Proteome of human DLD-1 colorectal cancer cells carrying an auxin-inducible degron on GANP (1 to 289 of 3769)

DLD-1 is a human colorectal adenocarcinoma cell line. In this line, both copies of the gene for GANP (MCM3AP), the scaffold of the TREX-2 mRNA export complex at the nuclear pore basket, were tagged with an auxin-inducible degron (AID). The plant ubiquitin ligase TIR1 was also built into the genome, so adding auxin triggers rapid destruction of the tagged protein. Whole-cell lysates were digested with trypsin and measured by label-free mass spectrometry.

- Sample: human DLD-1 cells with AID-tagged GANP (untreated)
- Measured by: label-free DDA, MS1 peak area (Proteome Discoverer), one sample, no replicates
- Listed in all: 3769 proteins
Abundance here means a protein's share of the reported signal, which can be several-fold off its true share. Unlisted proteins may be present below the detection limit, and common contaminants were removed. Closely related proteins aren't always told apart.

| gene name | accession | description | amount (%) |
| --- | --- | --- | --- |
| KRT8 | P05787 | Keratin, type II cytoskeletal 8 | 3.8 |
| GAPDH | P04406 | Glyceraldehyde-3-phosphate dehydrogenase | 3.4 |
| PKM | P14618 | Pyruvate kinase PKM | 2.4 |
| KRT18 | P05783 | Keratin, type I cytoskeletal 18 | 2.2 |
| HSPD1 | P10809 | 60 kDa heat shock protein, mitochondrial | 1.6 |
| ENO1 | P06733 | Alpha-enolase | 1.5 |
| HSPA8 | P11142 | Heat shock cognate 71 kDa protein | 1.1 |
| NPM1 | P06748 | Nucleophosmin | 1.1 |
| EEF2 | P13639 | Elongation factor 2 | 1.1 |
| HSPA5 | P11021 | Endoplasmic reticulum chaperone BiP | 0.93 |
| PPIA | P62937 | Peptidyl-prolyl cis-trans isomerase A | 0.85 |
| HSP90AA1 | P07900 | Heat shock protein HSP 90-alpha | 0.84 |
| FLNA | P21333 | Filamin-A | 0.8 |
| HSP90AB1 | P08238 | Heat shock protein HSP 90-beta | 0.74 |
| ALDOA | P04075 | Fructose-bisphosphate aldolase A | 0.72 |
| KRT19 | P08727 | Keratin, type I cytoskeletal 19 | 0.72 |
| AHNAK | Q09666 | Neuroblast differentiation-associated protein AHNAK | 0.66 |
| HNRNPK | P61978 | Heterogeneous nuclear ribonucleoprotein K | 0.62 |
| PLEC | Q15149 | Plectin | 0.6 |
| HNRNPA2B1 | P22626 | Heterogeneous nuclear ribonucleoproteins A2/B1 | 0.6 |
| NCL | P19338 | Nucleolin | 0.59 |
| LDHA | P00338 | L-lactate dehydrogenase A chain | 0.55 |
| TPI1 | P60174 | Triosephosphate isomerase | 0.52 |
| LDHB | P07195 | L-lactate dehydrogenase B chain | 0.51 |
| HSP90B1 | P14625 | Endoplasmin | 0.51 |
| LMNA | P02545 | Prelamin-A/C | 0.51 |
| HSPE1 | P61604 | 10 kDa heat shock protein, mitochondrial | 0.45 |
| PFN1 | P07737 | Profilin-1 | 0.45 |
| AGR2 | O95994 | Anterior gradient protein 2 homolog | 0.45 |
| MYH9 | P35579 | Myosin-9 | 0.45 |
| P4HB | P07237 | Protein disulfide-isomerase | 0.43 |
| PDIA3 | P30101 | Protein disulfide-isomerase A3 | 0.42 |
| H4C1 | P62805 | Histone H4 | 0.42 |
| TUBB | P07437 | Tubulin beta chain | 0.42 |
| YWHAZ | P63104 | 14-3-3 protein zeta/delta | 0.39 |
| ANXA2 | P07355 | Annexin A2 | 0.39 |
| HNRNPA1 | P09651 | Heterogeneous nuclear ribonucleoprotein A1 | 0.39 |
| HNRNPU | Q00839 | Heterogeneous nuclear ribonucleoprotein U | 0.38 |
| CALR | P27797 | Calreticulin | 0.37 |
| VCP | P55072 | Transitional endoplasmic reticulum ATPase | 0.37 |
| HSPB1 | P04792 | Heat shock protein beta-1 | 0.36 |
| HSPA9 | P38646 | Stress-70 protein, mitochondrial | 0.35 |
| CCT4 | P50991 | T-complex protein 1 subunit delta | 0.35 |
| ANXA1 | P04083 | Annexin A1 | 0.35 |
| CCT2 | P78371 | T-complex protein 1 subunit beta | 0.34 |
| ATP5F1A | P25705 | ATP synthase F(1) complex subunit alpha, mitochondrial | 0.34 |
| ATP5F1B | P06576 | ATP synthase F(1) complex subunit beta, mitochondrial | 0.34 |
| CLTC | Q00610 | Clathrin heavy chain 1 | 0.33 |
| HNRNPM | P52272 | Heterogeneous nuclear ribonucleoprotein M | 0.32 |
| MDH2 | P40926 | Malate dehydrogenase, mitochondrial | 0.32 |
| GANAB | Q14697 | Neutral alpha-glucosidase AB | 0.32 |
| PRDX1 | Q06830 | Peroxiredoxin-1 | 0.31 |
| PGK1 | P00558 | Phosphoglycerate kinase 1 | 0.3 |
| CFL1 | P23528 | Cofilin-1 | 0.3 |
| HNRNPA3 | P51991 | Heterogeneous nuclear ribonucleoprotein A3 | 0.3 |
| RAN | P62826 | GTP-binding nuclear protein Ran | 0.29 |
| RPSA | P08865 | Small ribosomal subunit protein uS2 | 0.29 |
| PPIB | P23284 | Peptidyl-prolyl cis-trans isomerase B | 0.29 |
| FASN | P49327 | Fatty acid synthase | 0.27 |
| XRCC5 | P13010 | X-ray repair cross-complementing protein 5 | 0.26 |
| GSTP1 | P09211 | Glutathione S-transferase P | 0.26 |
| XRCC6 | P12956 | X-ray repair cross-complementing protein 6 | 0.26 |
| RPL4 | P36578 | Large ribosomal subunit protein uL4 | 0.25 |
| PRDX2 | P32119 | Peroxiredoxin-2 | 0.25 |
| PRKDC | P78527 | DNA-dependent protein kinase catalytic subunit | 0.25 |
| SPTBN1 | Q01082 | Spectrin beta chain, non-erythrocytic 1 | 0.25 |
| DYNC1H1 | Q14204 | Cytoplasmic dynein 1 heavy chain 1 | 0.25 |
| PDIA6 | Q15084 | Protein disulfide-isomerase A6 | 0.25 |
| PHGDH | O43175 | D-3-phosphoglycerate dehydrogenase | 0.24 |
| LRPPRC | P42704 | Leucine-rich PPR motif-containing protein, mitochondrial | 0.24 |
| FLNB | O75369 | Filamin-B | 0.24 |
| RACK1 | P63244 | Small ribosomal subunit protein RACK1 | 0.24 |
| KPNB1 | Q14974 | Importin subunit beta-1 | 0.23 |
| CCT8 | P50990 | T-complex protein 1 subunit theta | 0.23 |
| HNRNPC | P07910 | Heterogeneous nuclear ribonucleoproteins C1/C2 | 0.23 |
| CCT5 | P48643 | T-complex protein 1 subunit epsilon | 0.23 |
| YWHAE | P62258 | 14-3-3 protein epsilon | 0.23 |
| RPL6 | Q02878 | Large ribosomal subunit protein eL6 | 0.23 |
| PCBP1 | Q15365 | Poly(rC)-binding protein 1 | 0.23 |
| HNRNPL | P14866 | Heterogeneous nuclear ribonucleoprotein L | 0.23 |
| UBA1 | P22314 | Ubiquitin-like modifier-activating enzyme 1 | 0.22 |
| GPI | P06744 | Glucose-6-phosphate isomerase | 0.22 |
| TRIM28 | Q13263 | Transcription intermediary factor 1-beta | 0.21 |
| TMSB10 | P63313 | Thymosin beta-10 | 0.21 |
| VDAC1 | P21796 | Non-selective voltage-gated ion channel VDAC1 | 0.21 |
| ACTN4 | O43707 | Alpha-actinin-4 | 0.21 |
| CCT3 | P49368 | T-complex protein 1 subunit gamma | 0.21 |
| CCT7 | Q99832 | T-complex protein 1 subunit eta | 0.21 |
| ANXA5 | P08758 | Annexin A5 | 0.2 |
| HSPH1 | Q92598 | Heat shock protein 105 kDa | 0.2 |
| PTBP1 | P26599 | Polypyrimidine tract-binding protein 1 | 0.2 |
| RPL7 | P18124 | Large ribosomal subunit protein uL30 | 0.2 |
| MATR3 | P43243 | Matrin-3 | 0.2 |
| EPRS1 | P07814 | Bifunctional glutamate/proline--tRNA ligase | 0.19 |
| CCT6A | P40227 | T-complex protein 1 subunit zeta | 0.19 |
| PCNA | P12004 | Proliferating cell nuclear antigen | 0.19 |
| TCP1 | P17987 | T-complex protein 1 subunit alpha | 0.19 |
| NONO | Q15233 | Non-POU domain-containing octamer-binding protein | 0.19 |
| RPS8 | P62241 | Small ribosomal subunit protein eS8 | 0.18 |
| PGD | P52209 | 6-phosphogluconate dehydrogenase, decarboxylating | 0.18 |
| DHX9 | Q08211 | ATP-dependent RNA helicase A | 0.18 |
| RPL3 | P39023 | Large ribosomal subunit protein uL3 | 0.18 |
| SPTAN1 | Q13813 | Spectrin alpha chain, non-erythrocytic 1 | 0.18 |
| CPOX | P36551 | Oxygen-dependent coproporphyrinogen-III oxidase, mitochondrial | 0.18 |
| RPS3 | P23396 | Small ribosomal subunit protein uS3 | 0.17 |
| PA2G4 | Q9UQ80 | Proliferation-associated protein 2G4 | 0.17 |
| LMNB1 | P20700 | Lamin-B1 | 0.17 |
| CANX | P27824 | Calnexin | 0.17 |
| TUFM | P49411 | Elongation factor Tu, mitochondrial | 0.17 |
| EZR | P15311 | Ezrin | 0.17 |
| MIF | P14174 | Macrophage migration inhibitory factor | 0.17 |
| EEF1D | P29692 | Elongation factor 1-delta | 0.17 |
| PHB2 | Q99623 | Prohibitin-2 | 0.17 |
| STIP1 | P31948 | Stress-induced-phosphoprotein 1 | 0.17 |
| PHB1 | P35232 | Prohibitin 1 | 0.17 |
| SHMT2 | P34897 | Serine hydroxymethyltransferase, mitochondrial | 0.17 |
| VDAC2 | P45880 | Non-selective voltage-gated ion channel VDAC2 | 0.16 |
| KHSRP | Q92945 | Far upstream element-binding protein 2 | 0.16 |
| RPN1 | P04843 | Dolichyl-diphosphooligosaccharide--protein glycosyltransferase subunit 1 | 0.16 |
| PRDX6 | P30041 | Peroxiredoxin-6 | 0.16 |
| TXN | P10599 | Thioredoxin | 0.16 |
| PARP1 | P09874 | Poly [ADP-ribose] polymerase 1 | 0.16 |
| TALDO1 | P37837 | Transaldolase | 0.16 |
| RPLP2 | P05387 | Large ribosomal subunit protein P2 | 0.16 |
| TKT | P29401 | Transketolase | 0.15 |
| SFPQ | P23246 | Splicing factor, proline- and glutamine-rich | 0.15 |
| CTSD | P07339 | Cathepsin D | 0.15 |
| VCL | P18206 | Vinculin | 0.15 |
| PDIA4 | P13667 | Protein disulfide-isomerase A4 | 0.15 |
| EEF1G | P26641 | Elongation factor 1-gamma | 0.15 |
| PAICS | P22234 | Bifunctional phosphoribosylaminoimidazole carboxylase/phosphoribosylaminoimidazole succinocarboxamide synthetase | 0.15 |
| RPS7 | P62081 | Small ribosomal subunit protein eS7 | 0.15 |
| DDX5 | P17844 | Probable ATP-dependent RNA helicase DDX5 | 0.15 |
| HMGB1 | P09429 | High mobility group protein B1 | 0.15 |
| RPS3A | P61247 | Small ribosomal subunit protein eS1 | 0.15 |
| MTHFD1 | P11586 | C-1-tetrahydrofolate synthase, cytoplasmic | 0.15 |
| ATIC | P31939 | Bifunctional purine biosynthesis protein ATIC | 0.14 |
| RPL7A | P62424 | Large ribosomal subunit protein eL8 | 0.14 |
| ILF2 | Q12905 | Interleukin enhancer-binding factor 2 | 0.14 |
| EIF3A | Q14152 | Eukaryotic translation initiation factor 3 subunit A | 0.14 |
| IPO5 | O00410 | Importin-5 | 0.14 |
| BLTP3A | Q6BDS2 | Bridge-like lipid transfer protein family member 3A | 0.14 |
| SLC3A2 | P08195 | Amino acid transporter heavy chain SLC3A2 | 0.14 |
| RPL13 | P26373 | Large ribosomal subunit protein eL13 | 0.13 |
| WDR1 | O75083 | WD repeat-containing protein 1 | 0.13 |
| CKAP4 | Q07065 | Cytoskeleton-associated protein 4 | 0.13 |
| ACLY | P53396 | ATP-citrate synthase | 0.13 |
| RPL12 | P30050 | Large ribosomal subunit protein uL11 | 0.13 |
| CLIC1 | O00299 | Chloride intracellular channel protein 1 | 0.13 |
| IMPDH2 | P12268 | Inosine-5'-monophosphate dehydrogenase 2 | 0.13 |
| RPS12 | P25398 | Small ribosomal subunit protein eS12 | 0.12 |
| SRSF3 | P84103 | Serine/arginine-rich splicing factor 3 | 0.12 |
| UGP2 | Q16851 | UTP--glucose-1-phosphate uridylyltransferase | 0.12 |
| RPS15A | P62244 | Small ribosomal subunit protein uS8 | 0.12 |
| RPL5 | P46777 | Large ribosomal subunit protein uL18 | 0.12 |
| RPS4X | P62701 | Small ribosomal subunit protein eS4, X isoform | 0.12 |
| GART | P22102 | Trifunctional purine biosynthetic protein adenosine-3 | 0.12 |
| DPYSL2 | Q16555 | Dihydropyrimidinase-related protein 2 | 0.12 |
| MDH1 | P40925 | Malate dehydrogenase, cytoplasmic | 0.12 |
| RPL18 | Q07020 | Large ribosomal subunit protein eL18 | 0.12 |
| DSP | P15924 | Desmoplakin | 0.12 |
| SNRNP200 | O75643 | U5 small nuclear ribonucleoprotein 200 kDa helicase | 0.12 |
| CS | O75390 | Citrate synthase, mitochondrial | 0.12 |
| RPS18 | P62269 | Small ribosomal subunit protein uS13 | 0.11 |
| PSAT1 | Q9Y617 | Phosphoserine aminotransferase | 0.11 |
| RPS5 | P46782 | Small ribosomal subunit protein uS7 | 0.11 |
| CAP1 | Q01518 | Adenylyl cyclase-associated protein 1 | 0.11 |
| RPS16 | P62249 | Small ribosomal subunit protein uS9 | 0.11 |
| SRSF1 | Q07955 | Serine/arginine-rich splicing factor 1 | 0.11 |
| HSPA4 | P34932 | Heat shock 70 kDa protein 4 | 0.11 |
| SLC25A3 | Q00325 | Solute carrier family 25 member 3 | 0.11 |
| RPL11 | P62913 | Large ribosomal subunit protein uL5 | 0.11 |
| PRDX5 | P30044 | Peroxiredoxin-5, mitochondrial | 0.11 |
| RPL15 | P61313 | Large ribosomal subunit protein eL15 | 0.11 |
| RPL8 | P62917 | Large ribosomal subunit protein uL2 | 0.11 |
| HNRNPAB | Q99729 | Heterogeneous nuclear ribonucleoprotein A/B | 0.11 |
| PRDX3 | P30048 | Thioredoxin-dependent peroxide reductase, mitochondrial | 0.11 |
| RPS9 | P46781 | Small ribosomal subunit protein uS4 | 0.1 |
| HNRNPF | P52597 | Heterogeneous nuclear ribonucleoprotein F | 0.1 |
| DDX1 | Q92499 | ATP-dependent RNA helicase DDX1 | 0.1 |
| PPA1 | Q15181 | Inorganic pyrophosphatase | 0.1 |
| G6PD | P11413 | Glucose-6-phosphate 1-dehydrogenase | 0.1 |
| PCBP2 | Q15366 | Poly(rC)-binding protein 2 | 0.1 |
| EIF4A1 | P60842 | Eukaryotic initiation factor 4A-I | 0.1 |
| JUP | P14923 | Junction plakoglobin | 0.1 |
| LGALS3 | P17931 | Galectin-3 | 0.1 |
| MCM7 | P33993 | DNA replication licensing factor MCM7 | 0.1 |
| SLC25A5 | P05141 | ADP/ATP translocase 2 | 0.099 |
| DDX39B | Q13838 | Spliceosome RNA helicase DDX39B | 0.099 |
| ACTB | P60709 | Actin, cytoplasmic 1 | 0.098 |
| ILF3 | Q12906 | Interleukin enhancer-binding factor 3 | 0.098 |
| RPS2 | P15880 | Small ribosomal subunit protein uS5 | 0.097 |
| PARK7 | Q99497 | Parkinson disease protein 7 | 0.096 |
| TLN1 | Q9Y490 | Talin-1 | 0.095 |
| S100A6 | P06703 | Protein S100-A6 | 0.095 |
| RPS20 | P60866 | Small ribosomal subunit protein uS10 | 0.095 |
| TXNDC5 | Q8NBS9 | Thioredoxin domain-containing protein 5 | 0.094 |
| PEBP1 | P30086 | Phosphatidylethanolamine-binding protein 1 | 0.094 |
| CACYBP | Q9HB71 | Calcyclin-binding protein | 0.093 |
| IARS1 | P41252 | Isoleucine--tRNA ligase, cytoplasmic | 0.093 |
| VARS1 | P26640 | Valine--tRNA ligase | 0.093 |
| EIF4A3 | P38919 | Eukaryotic initiation factor 4A-III | 0.093 |
| RPL9 | P32969 | Large ribosomal subunit protein uL6 | 0.092 |
| PRKCSH | P14314 | Glucosidase 2 subunit beta | 0.091 |
| UGDH | O60701 | UDP-glucose 6-dehydrogenase | 0.091 |
| NAP1L1 | P55209 | Nucleosome assembly protein 1-like 1 | 0.091 |
| CAND1 | Q86VP6 | Cullin-associated NEDD8-dissociated protein 1 | 0.091 |
| ACTG1 | P63261 | Actin, cytoplasmic 2 | 0.091 |
| IDH1 | O75874 | Isocitrate dehydrogenase [NADP] cytoplasmic | 0.089 |
| RPLP1 | P05386 | Large ribosomal subunit protein P1 | 0.089 |
| ERP29 | P30040 | Endoplasmic reticulum resident protein 29 | 0.089 |
| RPS11 | P62280 | Small ribosomal subunit protein uS17 | 0.089 |
| TFRC | P02786 | Transferrin receptor protein 1 | 0.088 |
| PTMA | P06454 | Prothymosin alpha | 0.088 |
| NASP | P49321 | Nuclear autoantigenic sperm protein | 0.087 |
| RPL10A | P62906 | Large ribosomal subunit protein uL1 | 0.086 |
| EPCAM | P16422 | Epithelial cell adhesion molecule | 0.086 |
| PGAM1 | P18669 | Phosphoglycerate mutase 1 | 0.086 |
| OLA1 | Q9NTK5 | Obg-like ATPase 1 | 0.085 |
| SOD1 | P00441 | Superoxide dismutase [Cu-Zn] | 0.085 |
| CSE1L | P55060 | Exportin-2 | 0.084 |
| GARS1 | P41250 | Glycine--tRNA ligase | 0.084 |
| HNRNPH1 | P31943 | Heterogeneous nuclear ribonucleoprotein H | 0.084 |
| HYOU1 | Q9Y4L1 | Hypoxia up-regulated protein 1 | 0.083 |
| UQCRC1 | P31930 | Cytochrome b-c1 complex subunit 1, mitochondrial | 0.083 |
| XPO1 | O14980 | Exportin-1 | 0.083 |
| SSRP1 | Q08945 | FACT complex subunit SSRP1 | 0.082 |
| PSMD1 | Q99460 | 26S proteasome non-ATPase regulatory subunit 1 | 0.082 |
| RPS6 | P62753 | Small ribosomal subunit protein eS6 | 0.082 |
| PRPF19 | Q9UMS4 | Pre-mRNA-processing factor 19 | 0.081 |
| RPS19 | P39019 | Small ribosomal subunit protein eS19 | 0.081 |
| HINT1 | P49773 | Adenosine 5'-monophosphoramidase HINT1 | 0.081 |
| SLC2A1 | P11166 | Solute carrier family 2, facilitated glucose transporter member 1 | 0.081 |
| ATP1A1 | P05023 | Sodium/potassium-transporting ATPase subunit alpha-1 | 0.08 |
| TPM4 | P67936 | Tropomyosin alpha-4 chain | 0.079 |
| AHCY | P23526 | Adenosylhomocysteinase | 0.079 |
| GMPS | P49915 | GMP synthase [glutamine-hydrolyzing] | 0.079 |
| RARS1 | P54136 | Arginine--tRNA ligase, cytoplasmic | 0.079 |
| ERH | P84090 | Enhancer of rudimentary homolog | 0.078 |
| SND1 | Q7KZF4 | Staphylococcal nuclease domain-containing protein 1 | 0.077 |
| SEPTIN9 | Q9UHD8 | Septin-9 | 0.077 |
| MACROH2A1 | O75367 | Core histone macro-H2A.1 | 0.076 |
| KPNA2 | P52292 | Importin subunit alpha-1 | 0.076 |
| PSMD11 | O00231 | 26S proteasome non-ATPase regulatory subunit 11 | 0.076 |
| NME1 | P15531 | Nucleoside diphosphate kinase A | 0.076 |
| GLO1 | Q04760 | Lactoylglutathione lyase | 0.075 |
| RPS10 | P46783 | Small ribosomal subunit protein eS10 | 0.075 |
| PPP2R1A | P30153 | Serine/threonine-protein phosphatase 2A 65 kDa regulatory subunit A alpha isoform | 0.075 |
| RPL13A | P40429 | Large ribosomal subunit protein uL13 | 0.075 |
| PTGES3 | Q15185 | Prostaglandin E synthase 3 | 0.075 |
| LMNB2 | Q03252 | Lamin-B2 | 0.075 |
| MCM6 | Q14566 | DNA replication licensing factor MCM6 | 0.075 |
| PSMC4 | P43686 | 26S proteasome regulatory subunit 6B | 0.074 |
| YARS1 | P54577 | Tyrosine--tRNA ligase, cytoplasmic | 0.074 |
| SF3B1 | O75533 | Splicing factor 3B subunit 1 | 0.074 |
| PSMA1 | P25786 | Proteasome subunit alpha type-1 | 0.074 |
| ANXA3 | P12429 | Annexin A3 | 0.074 |
| RPL38 | P63173 | Large ribosomal subunit protein eL38 | 0.074 |
| AK2 | P54819 | Adenylate kinase 2, mitochondrial | 0.074 |
| RPS21 | P63220 | Small ribosomal subunit protein eS21 | 0.074 |
| CAD | P27708 | Multifunctional protein CAD | 0.073 |
| MCM3 | P25205 | DNA replication licensing factor MCM3 | 0.073 |
| IMMT | Q16891 | MICOS complex subunit MIC60 | 0.072 |
| PSMC6 | P62333 | 26S proteasome regulatory subunit 10B | 0.072 |
| RPS13 | P62277 | Small ribosomal subunit protein uS15 | 0.072 |
| RPL27A | P46776 | Large ribosomal subunit protein uL15 | 0.072 |
| CTNND1 | O60716 | Catenin delta-1 | 0.072 |
| DHX15 | O43143 | ATP-dependent RNA helicase DHX15 | 0.072 |
| HNRNPA0 | Q13151 | Heterogeneous nuclear ribonucleoprotein A0 | 0.072 |
| ABCE1 | P61221 | ATP-binding cassette sub-family E member 1 | 0.072 |
| KRT20 | P35900 | Keratin, type I cytoskeletal 20 | 0.071 |
| PSMA6 | P60900 | Proteasome subunit alpha type-6 | 0.071 |
| ACTR3 | P61158 | Actin-related protein 3 | 0.071 |
| MCM2 | P49736 | DNA replication licensing factor MCM2 | 0.071 |
| HADHA | P40939 | Trifunctional enzyme subunit alpha, mitochondrial | 0.071 |
| SET | Q01105 | Protein SET | 0.071 |
| RPL23A | P62750 | Large ribosomal subunit protein uL23 | 0.071 |
| OAT | P04181 | Ornithine aminotransferase, mitochondrial | 0.071 |
| IPO7 | O95373 | Importin-7 | 0.071 |
| ALDH18A1 | P54886 | Delta-1-pyrroline-5-carboxylate synthase | 0.071 |
| MCM4 | P33991 | DNA replication licensing factor MCM4 | 0.07 |
| EEF1B2 | P24534 | Elongation factor 1-beta | 0.07 |
| FAT1 | Q14517 | Protocadherin Fat 1 | 0.07 |
| RPN2 | P04844 | Dolichyl-diphosphooligosaccharide--protein glycosyltransferase subunit 2 | 0.07 |
| HMGB2 | P26583 | High mobility group protein B2 | 0.069 |
| RPS14 | P62263 | Small ribosomal subunit protein uS11 | 0.069 |
| RAB7A | P51149 | Ras-related protein Rab-7a | 0.069 |
| SERPINH1 | P50454 | Serpin H1 | 0.068 |
| YWHAQ | P27348 | 14-3-3 protein theta | 0.068 |

The most abundant proteins include the simple-epithelium keratins KRT8, KRT18 and KRT19 together with glycolytic enzymes such as GAPDH, PKM and ENO1, as expected for a carcinoma line of intestinal origin. AGR2, a protein-disulfide isomerase family member typical of intestinal secretory epithelium, also ranks high.